Title: BT_3376 (Nucleotide sugar transaminase), Bacteroides thetaiotaomicron

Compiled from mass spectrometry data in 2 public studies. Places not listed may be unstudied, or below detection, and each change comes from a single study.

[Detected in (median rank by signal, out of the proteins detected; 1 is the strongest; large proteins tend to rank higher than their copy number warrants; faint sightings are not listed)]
- cultured cells (Bacteroides thetaiotaomicron with Agathobacter rectalis); rank 740 of 2000 (1 study)

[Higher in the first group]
- Bacteroides thetaiotaomicron VPI-5482 cultures in minimal medium; mucin vs glucose as sole carbon source: 2.2× (n=3)
- Bacteroides thetaiotaomicron VPI-5482 cultures in minimal medium; soy protein vs glucose as sole carbon source: 2.2× (n=3)